== Macaca mulatta EHD1 – EH domain-containing protein 1 ==

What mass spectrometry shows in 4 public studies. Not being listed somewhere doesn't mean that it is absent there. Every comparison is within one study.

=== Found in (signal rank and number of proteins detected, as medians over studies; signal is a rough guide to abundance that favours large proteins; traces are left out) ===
- lung	#100 of 6200 (1 study)
- cecum	#180 of 6500 (1 study)
- aortic arch	#210 of 4800 (1 study)
- carotid artery	#210 of 4500 (1 study)
- femoral vein	#200 of 3300 (1 study)
- ileocecum	#270 of 5300 (1 study)
- fallopian tube	#380 of 6400 (1 study)
- femoral artery	#300 of 3500 (1 study)
- stomach	#450 of 6600 (1 study)
- duodenum	#430 of 5900 (1 study)
- uterus	#410 of 4800 (1 study)
- frontal pole	#460 of 6000 (1 study)
- superior temporal gyrus	#500 of 6000 (1 study)
- spleen	#560 of 6400 (1 study)
- supramarginal gyrus	#580 of 6200 (1 study)
- ovary	#510 of 4400 (1 study)
- hypothalamus	#640 of 6100 (1 study)
- thyroid gland	#590 of 5000 (1 study)
- skin of back	#650 of 5300 (1 study)
- thymus	#760 of 6800 (1 study)
- adrenal gland	#820 of 7100 (1 study)
- hippocampus	#760 of 5800 (1 study)
- liver	#840 of 4900 (1 study)
- kidney	#1100 of 5900 (1 study)
- pancreas	#1100 of 5300 (1 study)
- facial skin	#1000 of 3400 (1 study)
- pituitary gland	#1600 of 7200 (1 study)
- dorsolateral prefrontal cortex	#680 of 1100 (1 study)
- heart	#1400 of 3300 (1 study)
- seminal plasma	#1000 of 1600 (1 study)
- skeletal muscle	#1300 of 2000 (1 study)

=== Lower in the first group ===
- albumin-depleted amniotic fluid from pregnant rhesus macaques | gestation day 135 vs day 85 | 3x (n=7)